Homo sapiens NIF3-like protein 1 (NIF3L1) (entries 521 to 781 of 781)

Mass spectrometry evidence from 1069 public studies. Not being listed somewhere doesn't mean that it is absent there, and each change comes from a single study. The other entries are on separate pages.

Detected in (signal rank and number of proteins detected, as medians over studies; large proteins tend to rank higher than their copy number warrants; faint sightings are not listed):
* Capan-2 cells [#2500 of 4900 (1 study)]
* UPMM2 cells [#2000 of 3000 (1 study)]
* MOLT-16 cells [#2100 of 3400 (1 study)]
* HUVEC [#2900 of 6500 (5 studies, 2500 to 4800)]
* lung tumor [#2700 of 5700 (4 studies, 2300 to 3700)]
* HFFF-TERT fibroblasts (Homo sapiens with human cytomegalovirus) [#2800 of 5800 (1 study)]
* olfactory mucosa [#2100 of 3300 (1 study)]
* low-grade serous ovarian carcinoma cell lines [#2700 of 5500 (1 study)]
* TEX cells [#3000 of 6800 (1 study)]
* pancreatic neuroendocrine neoplasm [#3000 of 7000 (1 study)]
* HPAC cells [#2900 of 6100 (1 study)]
* mature monocyte-derived dendritic cells [#2200 of 3800 (1 study)]
* OCI-AML3 cells [#2600 of 5100 (2 studies, 2500 to 2700)]
* THP-1 macrophages (Homo sapiens with Vaccinia virus) [#3100 of 7200 (1 study)]
* right atrial appendage [#2300 of 3900 (1 study)]
* bladder cancer cell lines [#2600 of 4900 (1 study)]
* SQ20B cells [#2100 of 3200 (1 study)]
* breast tumor [#2500 of 4600 (5 studies, 1800 to 2800)]
* cervical squamous cell carcinoma cells [#2900 of 6300 (1 study)]
* peripheral blood leukocytes [#2300 of 4100 (1 study)]
* exocrine pancreas parenchyma [#2800 of 5900 (1 study)]
* T-ALL cells [#3200 of 7500 (1 study)]
* KM12 cells [#2700 of 5500 (2 studies, 2600 to 2900)]
* A549 cells (Homo sapiens with Influenza B virus) [#2700 of 5300 (1 study)]
* intermediate monocytes [#2400 of 4100 (1 study)]
* MM6 cells [#2900 of 5900 (1 study)]
* pluripotent stem cell-derived neurons [#2400 of 4100 (1 study)]
* bone marrow mesenchymal stromal cells [#2600 of 4800 (2 studies)]
* HBEC3-KT cells [#2500 of 4600 (1 study)]
* interventricular septum [#2800 of 5400 (1 study)]
* bone marrow mesenchymal progenitor cells [#2200 of 3500 (1 study)]
* carotid atherosclerotic plaque [#2500 of 4400 (1 study)]
* blood neutrophils [#2400 of 4000 (6 studies, 1200 to 2800)]
* QH cells [#2200 of 3500 (1 study)]
* HUVEC-CS cells [#2900 of 5900 (1 study)]
* MOLM-13 cells [#2900 of 5800 (3 studies, 930 to 2900)]
* cardiac fibroblasts [#2400 of 3900 (1 study)]
* U937 cells [#2900 of 5800 (5 studies, 2300 to 3300)]
* Mono-Mac-6 cells [#2900 of 6000 (1 study)]
* OCI-AML2 cells [#2900 of 6100 (1 study)]
* ovarian clear cell carcinoma cells [#3000 of 6100 (1 study)]
* CD34+ bone marrow cells [#2400 of 4100 (1 study)]
* MRC-5 cells [#2900 of 5900 (1 study)]
* monocytes [#2200 of 3400 (2 studies, 1900 to 2500)]
* colon goblet cells [#3100 of 6800 (1 study)]
* OCI-AML5 cells [#2900 of 5900 (1 study)]
* JJN-3 cells [#3500 of 8400 (1 study)]
* transplanted colon organoids [#2600 of 4700 (1 study)]
* hippocampal graft (Homo sapiens with Mus musculus) [#3300 of 7600 (1 study)]
* bronchial epithelial cells (Homo sapiens with Severe acute respiratory syndrome coronavirus 2) [#2800 of 5400 (1 study)]
* THP-1 cells (Homo sapiens with Semliki Forest virus) [#2700 of 4900 (1 study)]
* MRC-5 cells (Homo sapiens with Simian adenovirus Y25 with Severe acute respiratory syndrome coronavirus 2) [#3000 of 5900 (1 study)]
* astrocytes [#2900 of 5600 (1 study)]
* A431/CCKBR cells [#2300 of 3500 (1 study)]
* MEL202 R625G-DEG cells [#3400 of 7900 (1 study)]
* liver metastasis [#3200 of 7000 (1 study)]
* SD-1 cells [#2900 of 5700 (1 study)]
* astrocytes (Homo sapiens with Human immunodeficiency virus 1 with Severe acute respiratory syndrome coronavirus 2) [#2900 of 5600 (1 study)]
* neuroblastoma cells [#2400 of 3800 (1 study)]
* PNT1A cells [#2800 of 5300 (1 study)]
* MCF7-TR cells [#2200 of 3100 (1 study)]
* tonsil [#2300 of 3600 (2 studies, 1300 to 3400)]
* A549 cells (Homo sapiens with Simian adenovirus Y25 with Severe acute respiratory syndrome coronavirus 2) [#3100 of 6400 (1 study)]
* ARPE-19 cells [#3200 of 6600 (2 studies, 2300 to 4000)]
* NCI-H23 cells [#2900 of 5400 (2 studies, 1300 to 4500)]
* HaCaT cells (Homo sapiens with Human alphaherpesvirus 1) [#3000 of 5800 (1 study)]
* astrocytes (Homo sapiens with Severe acute respiratory syndrome coronavirus 2) [#2900 of 5600 (1 study)]
* ovarian carcinoma [#2600 of 4400 (1 study)]
* bile duct [#2700 of 4600 (1 study)]
* monocyte-derived macrophages [#3000 of 5700 (6 studies, 2000 to 3500)]
* LS1034 cells [#3500 of 7900 (1 study)]
* iPSC-derived neuronal cells [#3500 of 7600 (1 study)]
* HSMM-C3 cells [#2600 of 4100 (1 study)]
* HMEC-1 cells [#2300 of 3300 (1 study)]
* HEL92.1.7 cells [#3000 of 5800 (1 study)]
* luminal progenitor cells [#3100 of 5800 (1 study)]
* SET-2 cells [#3100 of 5900 (1 study)]
* peripheral blood leukemia cells [#3000 of 5600 (3 studies, 2800 to 3200)]
* HL-60 cells [#3000 of 5500 (4 studies, 660 to 3400)]
* acute myeloid leukemia cells [#2600 of 4300 (1 study)]
* bronchial epithelial cells [#3000 of 5500 (1 study)]
* Expi293F cells [#2400 of 3400 (1 study)]
* LPS141 cells [#3300 of 6600 (1 study)]
* macrophages [#2500 of 3900 (1 study)]
* urothelial cells (Homo sapiens with BK polyomavirus) [#3600 of 7500 (1 study)]
* GSC456 glioblastoma stem cells [#3400 of 7000 (1 study)]
* dermal microvascular endothelial cells [#3400 of 6700 (2 studies, 2200 to 4500)]
* urothelial cells [#3600 of 7500 (1 study)]
* A549-ACE2 cells (Homo sapiens with Severe acute respiratory syndrome coronavirus 2) [#3100 of 5700 (3 studies, 1900 to 3100)]
* temporal cortex [#3000 of 5300 (1 study)]
* iPSC-derived cardiac cells [#3400 of 6800 (1 study)]
* NALM-6 cells [#3700 of 8100 (1 study)]
* skin-derived mast cells [#2700 of 4100 (1 study)]
* A1847 cells [#2800 of 4400 (1 study)]
* peripheral blood AML blasts [#3100 of 5500 (1 study)]
* pancreatic stroma [#3100 of 5300 (1 study)]
* proximal tubular epithelial cells [#3400 of 6400 (1 study)]
* H460 cells [#3400 of 6500 (1 study)]
* RPTEC/TERT1 cells [#2700 of 4000 (1 study)]
* DU145 cells [#3300 of 6200 (2 studies, 2600 to 4000)]
* KGN cells [#2900 of 4600 (2 studies, 2700 to 3000)]
* T2 cells [#2900 of 4700 (1 study)]
* ChiPS4 cells [#2600 of 3900 (1 study)]
* A549-ACE2 cells [#3200 of 5700 (3 studies, 2000 to 3300)]
* AC16 cells (Homo sapiens with Severe acute respiratory syndrome coronavirus 2) [#2800 of 4400 (1 study)]
* OKF6/TERT1 cells [#2800 of 4100 (1 study)]
* SW1990 cells [#3600 of 7000 (1 study)]
* mesangial cells [#3600 of 6800 (1 study)]
* aortic smooth muscle cells [#3100 of 5300 (1 study)]
* umbilical vein endothelial cells [#3200 of 5400 (3 studies, 1300 to 4500)]
* cardiac organoids [#3200 of 5200 (2 studies, 2300 to 4000)]
* coronary artery smooth muscle cells [#2800 of 4000 (1 study)]
* A549-ACE2 cells (Homo sapiens with Severe acute respiratory syndrome-related coronavirus) [#3300 of 5700 (1 study)]
* LM2 cells [#3800 of 7400 (1 study)]
* head and neck squamous cell carcinoma tumor [#4300 of 9200 (1 study)]
* colorectal adenoma [#3200 of 5200 (2 studies, 2900 to 3600)]
* SCC13 cells [#3000 of 4400 (1 study)]
* HPNE cells [#3200 of 4900 (1 study)]
* SCaBER cells [#3300 of 5400 (1 study)]
* HFFF-TERT fibroblasts (Homo sapiens with Human betaherpesvirus 5) [#3600 of 6200 (1 study)]
* colon organoids [#3900 of 7500 (1 study)]
* KM12L4a cells [#3400 of 5600 (1 study)]
* cultured breast cell line [#3800 of 6900 (1 study)]
* A549 cells (Homo sapiens with Human adenovirus C serotype 5) [#3400 of 5600 (1 study)]
* UT-7 cells [#3500 of 5900 (1 study)]
* A549 cells (Homo sapiens with Severe acute respiratory syndrome coronavirus 2) [#3600 of 6000 (2 studies, 2700 to 4400)]
* cholangiocytes [#4000 of 7500 (1 study)]
* perirhinal cortex [#3300 of 4900 (1 study)]
* KG-1a cells [#3600 of 6000 (1 study)]
* brain microvascular endothelial cells [#3300 of 4900 (3 studies, 2200 to 4400)]
* renal proximal tubular epithelial cells (Homo sapiens with BK polyomavirus) [#4100 of 7500 (1 study)]
* renal proximal tubular epithelial cells [#4100 of 7500 (1 study)]
* SEM cells [#4300 of 8100 (1 study)]
* VL-17A cells [#3700 of 6100 (1 study)]
* KBM-7 cells [#4200 of 7500 (1 study)]
* ME-1 cells [#3700 of 5800 (1 study)]
* liver endothelial cells [#4500 of 8400 (1 study)]
* aortic endothelial cells [#4600 of 8600 (1 study)]
* KG-1 cells [#3900 of 6000 (1 study)]
* HFFF2 cells (Homo sapiens with Human betaherpesvirus 5) [#4200 of 6800 (1 study)]
* HFFF2 cells [#4100 of 6700 (1 study)]
* N/TERT-1 keratinocytes [#4200 of 6900 (1 study)]
* valve interstitial cells [#4500 of 7600 (1 study)]
* granulosa cells [#3900 of 5700 (1 study)]
* blood outgrowth endothelial cells [#4800 of 8300 (1 study)]
* metastatic pancreatic ductal adenocarcinoma tumor [#4400 of 7000 (1 study)]
* esophagus [#4100 of 6000 (1 study)]
* EBC-1 cells [#4500 of 7100 (1 study)]
* brain endothelial cells [#5000 of 8500 (1 study)]
* lung endothelial cells [#5100 of 8500 (1 study)]
* cardiac endothelial cells [#5200 of 8400 (1 study)]
* kidney endothelial cells [#5300 of 8500 (1 study)]
* endothelial colony forming cells [#5300 of 8300 (1 study)]

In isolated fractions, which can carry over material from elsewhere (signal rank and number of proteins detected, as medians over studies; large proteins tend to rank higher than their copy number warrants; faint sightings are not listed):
* MHCC97L cells, culture medium [#250 of 1100 (1 study)]
* retina, lysis buffer extract [#510 of 4400 (1 study)]
* SW480 cells, culture medium [#640 of 5100 (1 study)]
* blood, depleted of abundant proteins [#300 of 1100 (1 study)]
* glioblastoma cells, culture medium [#480 of 2300 (1 study)]
* hippocampus, lysis buffer extract [#780 of 4300 (1 study)]
* HEK293T cells, mitochondria [#630 of 2700 (1 study)]
* pancreatic ductal adenocarcinoma cells, secretome [#710 of 3100 (1 study)]
* white matter, extracellular vesicles [#760 of 3500 (1 study)]
* LS1034 cells, culture medium [#1100 of 5700 (1 study)]
* HCT116 cells, culture medium [#720 of 2500 (1 study)]
* retina, RIPA buffer extract [#1000 of 4600 (1 study)]
* spinal cord, synaptoneurosomes [#1200 of 5500 (1 study)]
* cerebral cortex, synaptoneurosomes [#1300 of 5400 (1 study)]
* fibroblasts, cytosol (Homo sapiens with Murine respirovirus) [#1400 of 5900 (1 study)]
* colorectal cancer cell lines, culture medium [#1200 of 4100 (1 study)]
* engineered vascular tissue, soluble extract [#1700 of 8100 (1 study)]
* MDA-MB-231 cells, cytosol [#1300 of 4200 (1 study)]
* fibroblasts, cytosol [#1500 of 6100 (1 study)]
* angular gyrus, sarkosyl-insoluble fraction [#1700 of 7500 (1 study)]
* HEK293F cells, cytoplasm [#1700 of 5700 (1 study)]

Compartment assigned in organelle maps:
* cytosol [U2OS cells, Flp-In 293 cells, SGBS adipocytes, SGBS preadipocytes, THP-1 cells, CFBE41o- cells, A549 cells]

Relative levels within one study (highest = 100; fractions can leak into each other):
* SKM-1 cells 100, MM1 cells 89, SIG-M5 cells 88, EOL-1 cells 77, down to KG-1 cells 28
* COR-L24 cells 100, TT cells 56, SU.86.86 cells 46, KYSE-270 cells 38
* SK-MEL-147 cells 100, MCF7 cells 98, BLM cells 95, SK-MEL-2 cells 91, down to K562 cells 50
* Panc 10.05 cells 100, PANC-1 cells 78, MIA PaCa-2 cells 70, AsPC-1 cells 65, down to SW1990 cells 34
* SNU-182 cells 100, PLC/PRF/5 cells 91, HepG2 cells 84, SNU-387 cells 82, down to PH5CM-LTb1 cells 48
* KURAMOCHI cells 100, A2780 cells 81, OVSAHO cells 76, NIH:OVCAR-3 cells 70, down to JHOC-5 cells 35
* fractions of neural stem cells: cytosol 100, whole 83, nucleus 28
* fractions of HEK293T cells: REEP5-positive ER membrane vesicles 100, microsomes 60, whole 51
* fractions of MDA-MB-231 cells: large extracellular vesicles 100, motile vesicles 72, blebbisomes 68, small extracellular vesicles 12

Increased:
* amniotic fluid supernatant from human fetal pregnancies | myelomeningocele vs healthy fetuses | 1.5-fold (n=18)
* extracellular vesicles isolated from human amniotic fluid | term vs second trimester gestation | 1.8-fold (n=6)
* large extracellular vesicles isolated from blood plasma of healthy adults | 7 days storage vs immediate processing, citrate tube | quantified only in Citrate 7 d (n=3)
* human bone marrow reticulocytes vs human circulating reticulocytes isolated from peripheral blood | bone marrow (immature) reticulocytes vs circulating reticulocytes | 5.2-fold (n=4)
* human Calu-3 cells | SARS-CoV-2 infection (24 h) vs mock | 1.4-fold (n=3)
* chronically stimulated human primary CD8+ T cells expanded in culture | TWS119 (7 µmol/L) vs DMSO | 2-fold (n=3)
* cerebrospinal fluid from human patients | subarachnoid hemorrhage vs control | 1.4-fold (n=4)
* conditioned medium of human DiFi colorectal cancer cells | 3D bioreactor vs 2D plate culture, exomeres | 2.2-fold (n=3)
* mitoplasts from human HEK293 cells | ATPAF1, ATPAF2 and FMC1 triple knockout vs wild type | 2.2-fold (n=2)
* immature hepatocytes (day 16 of differentiation) derived from human embryonic stem cells | HNF4A DNA-binding domain deletion vs wild type, at day 16 | 1.5-fold (n=4)
* human induced pluripotent stem cells 201B7 vs human dermal fibroblasts HDF1388 in culture | iPSC 201B7 vs parental dermal fibroblasts | 1.7-fold (n=3)
* human MDA-MB-231 triple-negative breast cancer cells | cisplatin-resistant vs cisplatin-sensitive | 1.6-fold (n=3)
* human MDA-MB-231 triple-negative breast cancer cells | radioresistant vs parental (radiosensitive) | 2.1-fold (n=3)
* human PaTu-8902 pancreatic cancer cells | 5 uM brequinar (7 days) vs DMSO | 1.5-fold (n=3)
* human RC-K8 lymphoma cell clones | ZNF217 knockout vs wild type | 1.5-fold (n=4)
* human RD embryonal rhabdomyosarcoma cells | STAU1 knockdown vs control | 1.8-fold (n=3)
* human RPTEC/TERT1 renal proximal tubular epithelial cells | FLCN knockout vs FLCN wild-type | quantified only in FLCN knockout (n=3)
* skin tape strips from adults with moderate-to-severe atopic dermatitis, abrocitinib arm | abrocitinib 4 weeks vs before treatment, lesional skin | 1.8-fold (n=11)
* post-mortem middle temporal lobe grey matter from human donors | early-onset Alzheimer's disease vs age-matched cognitively unimpaired younger controls | 2.1-fold (n=11)
* primary human umbilical vein endothelial cells (HUVEC) cultured in vitro | 1 mM glyoxal (48 h) vs untreated | 1.5-fold (n=4)
* tissue-engineered human veins | reconditioning with whole blood vs decellularized | 1.3-fold (n=15)

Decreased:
* human A1847 ovarian cancer cells | thalidomide-degrader-resistant vs parental | 1.6-fold (n=4)
* human A549 lung carcinoma cells | PRDX6 knockdown vs control siRNA | quantified only in Control (n=3)
* primary B cells isolated from human peripheral blood and cultured | EBV infection (2 days) vs uninfected | 1.6-fold (n=3)
* primary B cells isolated from human peripheral blood and cultured | EBV infection (4 days) vs uninfected | 2-fold (n=3)
* primary B cells isolated from human peripheral blood and cultured | EBV infection (7 days) vs uninfected | 2.5-fold (n=3)
* primary B cells isolated from human peripheral blood and cultured | EBV infection (14 days) vs uninfected | 2.2-fold (n=3)
* primary B cells isolated from human peripheral blood and cultured | EBV infection (28 days) vs uninfected | 1.8-fold (n=3)
* pan-cytokeratin-positive keratinocytes laser-microdissected from FFPE skin biopsies of people | toxic epidermal necrolysis vs healthy skin | 1.8-fold (n=5)
* patient-derived GNS166 glioma stem cells cultured as adherent neural stem cell cultures | 5 µM FRB44 vs untreated | 1.7-fold (n=4)
* patient-derived GNS166 glioma stem cells cultured as adherent neural stem cell cultures | 5 µM FRB56 vs untreated | 1.5-fold (n=4)
* human HEK293T cells | cPDS vs untreated | 1.6-fold (n=5)
* human induced pluripotent stem cells undergoing hepatogenic differentiation | day 12 of hepatogenic differentiation vs day 0 undifferentiated | 2.7-fold (n=4)
* human induced pluripotent stem cells undergoing hepatogenic differentiation | day 12 of HC3X differentiation vs day 0 undifferentiated | 2.4-fold (n=4)
* human induced pluripotent stem cells undergoing hepatogenic differentiation | day 20 of HC3X differentiation vs day 0 undifferentiated | 1.9-fold (n=4)
* laser-microdissected inner epidermis (excluding stratum corneum) of human skin biopsies | lesional psoriasis skin vs healthy control skin | 1.6-fold (n=8)
* human KOLF2.1J iPSCs differentiated into neurons in culture | day 7 of neuronal differentiation vs undifferentiated iPSCs | 2.9-fold (n=5)
* human KOLF2.1J iPSCs differentiated into neurons in culture | day 10 of neuronal differentiation vs undifferentiated iPSCs | 1.8-fold (n=5)
* human KOLF2.1J iPSCs differentiated into neurons in culture | day 14 of neuronal differentiation vs undifferentiated iPSCs | 2.2-fold (n=5)
* human KOLF2.1J iPSCs differentiated into neurons in culture | day 21 of neuronal differentiation vs undifferentiated iPSCs | 2.1-fold (n=5)
* human KOLF2.1J iPSCs differentiated into neurons in culture | day 28 of neuronal differentiation vs undifferentiated iPSCs | 1.7-fold (n=5)
* human NGN3-inducible iPSC-derived neurons (NGN3m line) differentiated in culture | day 5 vs day 0 of doxycycline-induced NGN3 differentiation | 1.6-fold (n=3)
* human NGN3-inducible iPSC-derived neurons (NGN3m line) differentiated in culture | day 5 vs day 3 of doxycycline-induced NGN3 differentiation | 1.8-fold (n=3)
* human Ff-I01 iPSCs differentiated into hepatocyte-like cells in 2D culture | day 4 of differentiation vs day 0 iPSCs | 1.4-fold (n=2)
* human Ff-I01 iPSCs differentiated into hepatocyte-like cells in 2D culture | day 7 of differentiation vs day 0 iPSCs | 1.9-fold (n=3)
* human Ff-I01 iPSCs differentiated into hepatocyte-like cells in 2D culture | day 9 of differentiation vs day 0 iPSCs | 2-fold (n=3)
* human Ff-I01 iPSCs differentiated into hepatocyte-like cells in 2D culture | day 11 of differentiation vs day 0 iPSCs | 2.5-fold (n=3); this study has 3 more such comparisons
* human K029A melanoma cells | chronic BRAF-inhibitor resistant vs parental, both DMSO-treated | 1.4-fold (n=3)
* WHO grade I meningioma tumour tissue from patients | formalin-fixed paraffin-embedded vs fresh frozen preservation | 1.7-fold (n=8)
* human monocyte-derived M0 macrophages differentiated in culture with M-CSF | extracellular ORF8 (12 h) vs mock | 1.6-fold (n=3)
* human SKOV3-IP1 ovarian cancer cells | 500 nM decitabine vs untreated | 1.7-fold (n=3)
* patient-derived SU-DIPGXIII diffuse midline glioma cells | FB23-2 (8 µM, 24 h) vs DMSO | 2.5-fold (n=3)

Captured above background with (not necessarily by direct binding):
* anti-FLAG pull-downs from human 293 cells transfected with FLAG-AK2 vs anti-FLAG pull-downs from human 293 cells transfected with empty vector | FLAG-AK2 pull-down vs empty vector pull-down, both SDA crosslinked in cells | 3-fold (n=3)
* APEX2 proximity-labelling streptavidin pull-downs from human HEK293 Flp-In T-REx cells | APEX2-ULK1 vs APEX2 alone, both with FIP200 siRNA | 2.5-fold (n=3)

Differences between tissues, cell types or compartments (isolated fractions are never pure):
* Homo sapiens A549 cells | late vs early endosomes, infected without amphotericin B | 2.3-fold higher (n=3)
* extracellular vesicles isolated by density gradient from postmortem brain tissue of individuals with Alzheimer's disease | density fraction 4 (endo-lysosomal-enriched EVs) vs fraction 1 (plasma membrane-enriched EVs) | 1.9-fold lower (n=8)
* extracellular vesicles isolated by density gradient from postmortem brain tissue of individuals with Alzheimer's disease | density fraction 8 vs fraction 1 | 2.7-fold lower (n=5)
* Homo sapiens culture medium | CAF secretome vs colorectal cancer cell secretome | 1.4-fold lower (n=9)
* cortical brain tissue of healthy adult humans | isolated cerebral vessels vs bulk cortical tissue | 4-fold lower (n=4)
* conditioned medium of human DiFi colorectal cancer cells | exomeres vs extracellular vesicle pellet, 2D culture | quantified only in Exomere 2D (n=3)
* conditioned medium of human DiFi colorectal cancer cells | exomeres vs extracellular vesicle pellet, 3D culture | 8.2-fold higher (n=3)
* laser-capture microdissected formalin-fixed lung tissue from humans | epithelium overlying fibroblastic foci vs IPF alveoli | 4.8-fold lower (n=11)
* laser-capture microdissected formalin-fixed lung tissue from humans | fibroblastic foci vs IPF alveoli | 12-fold lower (n=12)
* Homo sapiens | foreskin fibroblasts vs H9 embryonic stem cells | 1.5-fold lower (n=3)
* Homo sapiens | foreskin fibroblasts vs HS980 embryonic stem cells | 1.6-fold lower (n=3)
* Homo sapiens | immortalized HCMEC/D3 cells vs primary HBMVEC | 2.3-fold higher (n=3)
* Homo sapiens HEK293F cells | nuclear fraction vs cytoplasmic fraction | quantified only in cytoplasm input (n=4)
* Homo sapiens | HUVECs vs iPSCs | 2.8-fold lower (n=3)
* Homo sapiens iPSC-derived cortical neurons | neurites vs somata, wild-type ZNF804A | 1.7-fold higher (n=5)
* Homo sapiens | KURAMOCHI vs CAOV3 cells | 1.7-fold higher (n=6)
* extracellular vesicles from human MDA-MB-231 breast cancer cells | MoVes vs small EVs | 6-fold higher (n=3)
* human neural stem cells | nucleus vs whole cell input | 2.7-fold lower (n=4)
* human neural stem cells | nucleus vs cytosol | 3.4-fold lower (n=4)
* Homo sapiens | stroma vs tumor epithelium | 1.6-fold higher (n=15)
* Homo sapiens | RKO cells vs iPSCs | 1.6-fold lower (n=3)
* Homo sapiens | fibroblast-like synoviocytes vs mesenchymal stromal cells | 1.7-fold higher (n=5)
* Homo sapiens trophectoderm stem cells | extracellular vesicles vs whole cell lysate | 1.5-fold higher (n=6)